# A0A287TKK2 (Uncharacterized protein) in Hordeum vulgare

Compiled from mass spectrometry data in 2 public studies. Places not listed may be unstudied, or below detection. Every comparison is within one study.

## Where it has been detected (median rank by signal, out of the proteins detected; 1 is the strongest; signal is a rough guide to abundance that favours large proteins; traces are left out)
- root | rank 700 of 1900 (1 study)
- shoot | rank 700 of 1800 (1 study)
- root tip | rank 1300 of 3900 (1 study)